== Small polar metabolites in raw Cavendish banana pulp (Musa acuminata) ==

Cavendish bananas from grocery stores were peeled, and the pulp was chopped, freeze-dried, ground and profiled by liquid chromatography–mass spectrometry in positive ion mode. This method targets small hydrophilic compounds such as amino acids, amines and vitamins.

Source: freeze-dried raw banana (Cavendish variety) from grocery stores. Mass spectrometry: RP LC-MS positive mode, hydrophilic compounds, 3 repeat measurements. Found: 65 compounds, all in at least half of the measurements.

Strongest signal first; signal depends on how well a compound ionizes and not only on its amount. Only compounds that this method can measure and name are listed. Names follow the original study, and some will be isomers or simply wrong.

1. Glutamine
2. Arginine
3. Asparagine
4. Leucine
5. Proline
6. Trigonelline
7. Phenylalanine
8. Glycerophosphocholine
9. Valine
10. Choline
11. Lysine
12. Aspartic acid
13. Serine
14. Threonine
15. 2-Oxoarginine (tentative)
16. Tyrosine
17. Phosphocholine
18. S-Methylmethionine
19. Phosphate
20. Tryptophan
21. Methionine
22. Glycerophosphoethanolamine
23. N-Monomethylarginine
24. Pyridoxine
25. beta-Alanine
26. Serotonin
27. Glycine
28. Methylphosphate
29. Dopamine
30. N6,N6-Dimethyllysine
31. Pyridoxamine
32. Putrescine
33. Hydroxyproline
34. Adenosine
35. Tyramine
36. gamma-Glutamylglutamine
37. Phenethylamine
38. Nicotinamide riboside
39. Ornithine
40. Carboxyethyl-GABA
41. N6-Methyllysine
42. Glycerol 3-phosphate
43. gamma-Glutamylhistidine
44. Spermidine
45. Imidazoleacetic acid
46. DOPA
47. 4-Guanidinobutanoic acid
48. 1-Methyladenine
49. Pyridoxal
50. N-Acetylserine
51. N,N,N-Trimethyl-alanylproline betaine | detected in 2 of 3
52. Methionine sulfoxide
53. Nicotinamide
54. Glycerophosphoserine (tentative)
55. 5'-Methylthioadenosine
56. N-Carbamoylputrescine
57. Imidazolelactic acid
58. 3-Phosphoglyceric acid | detected in 2 of 3
59. Dimethylethanolamine
60. 2-Pyrrolidinone
61. Phosphothreonine
62. Quinolinic acid | detected in 2 of 3
63. N-alpha-Acetylornithine
64. N-Acetylhistidine
65. Cysteinesulfinic acid

Free amino acids lead the list, with glutamine, arginine, asparagine and leucine on top. Serotonin and dopamine, monoamines long known to be abundant in banana pulp, are both detected, together with DOPA and tyramine.